**PIP 32:1**

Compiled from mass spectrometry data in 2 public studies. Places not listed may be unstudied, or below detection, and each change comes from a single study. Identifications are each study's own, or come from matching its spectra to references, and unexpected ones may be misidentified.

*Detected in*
- A549-ACE2 cells (Homo sapiens)  1 study
- brain (Mus musculus)  1 study
- colon (Mus musculus)  1 study
- heart (Mus musculus)  1 study
- kidney (Mus musculus)  1 study
- liver (Mus musculus)  1 study
- lung (Mus musculus)  1 study
- pancreas (Mus musculus)  1 study
- skeletal muscle (Mus musculus)  1 study
- small intestine (Mus musculus)  1 study
- spleen (Mus musculus)  1 study
- stomach (Mus musculus)  1 study
- testis (Mus musculus)  1 study
- white adipose tissue (Mus musculus)  1 study
- embryonic fibroblasts (Mus musculus)  1 study

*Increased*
- LPIAT1 knockout vs wild type, in immortalized mouse embryonic fibroblasts: 3x (n=8)